== 3,4-Dihydroxybenzoic acid ==

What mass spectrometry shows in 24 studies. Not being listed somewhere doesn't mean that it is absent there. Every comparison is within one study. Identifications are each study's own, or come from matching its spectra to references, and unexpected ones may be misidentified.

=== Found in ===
• urine (Homo sapiens)	4 studies
• feces (Homo sapiens)	4 studies
• blood serum (Homo sapiens)	3 studies
• cultured cells (Acinetobacter johnsonii)	1 study
• cultured cells (Acinetobacter radioresistens)	1 study
• inflorescence (Arabidopsis thaliana)	1 study
• leaf (Arabidopsis thaliana)	1 study
• root (Arabidopsis thaliana)	1 study
• larva (Danio rerio)	1 study
• brain (Danio rerio)	1 study
• eye (Danio rerio)	1 study
• fin (Danio rerio)	1 study
• heart (Danio rerio)	1 study
• intestine (Danio rerio)	1 study
• liver (Danio rerio)	1 study
• muscle (Danio rerio)	1 study
• blood serum (Danio rerio)	1 study
• feces (Felis catus)	1 study
• blood plasma (Homo sapiens)	1 study
• intestinal lumen (Homo sapiens)	1 study
• stool (Homo sapiens)	1 study
• edible part (Malus domestica)	1 study
• cerebrospinal fluid (Mus musculus)	1 study
• cecal contents (Mus musculus)	1 study
• edible part (Ocimum basilicum)	1 study
• edible part (Olea europaea)	1 study
• leaf (Oryza sativa)	1 study
• edible part (Prunus persica)	1 study
• edible part (Pyrus communis)	1 study
• lung (Rattus norvegicus)	1 study
• feces (microbial community with Homo sapiens)	1 study

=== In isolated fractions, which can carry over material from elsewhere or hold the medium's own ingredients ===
• cultured cells, culture medium (Acinetobacter johnsonii)	1 study
• cultured cells, culture medium (Acinetobacter radioresistens)	1 study

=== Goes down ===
• restraint stress (collected 45 min later) vs naive [caecal contents of adult male conventional C57BL/6J mice]: 2.8x (n=7)
• clindamycin with placebo (end of 21-day treatment) vs baseline [feces of healthy adult domestic shorthair research cats]: 2.5x (n=4)